# Negative-mode polar metabolites in Prochlorococcus MED4 cultures 12 hours after high-dose P-SSP7 infection

Non-axenic cultures of Prochlorococcus marinus MED4 were infected with the T7-like cyanophage P-SSP7 at about 0.7 phage per host cell and filtered 12 hours later. A targeted panel of polar metabolites was measured by HILIC LC-MS in negative mode. T7-like phages redirect host metabolism toward making viral DNA and proteins.

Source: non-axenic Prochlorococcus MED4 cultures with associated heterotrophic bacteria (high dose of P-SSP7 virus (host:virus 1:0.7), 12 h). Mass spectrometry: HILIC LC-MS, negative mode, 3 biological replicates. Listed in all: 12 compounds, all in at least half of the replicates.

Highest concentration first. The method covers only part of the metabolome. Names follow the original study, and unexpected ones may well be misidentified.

name,seen in
Sucrose,3/3
2-Oxoglutaric acid,3/3
Thymine,3/3
Trehalose,3/3
Fructose 6-phosphate,3/3
N-Acetylglutamic acid,3/3
Inosine,3/3
Thymidine,2/3
AMP,3/3
UDP-N-acetylglucosamine,3/3
Cysteic acid,3/3
Gluconic acid,3/3

Sucrose, a compatible solute of Prochlorococcus, makes up most of this panel. Thymine is the third-largest share here. Thymine and thymidine could come from breakdown of host DNA, which T7-like phages recycle into viral DNA.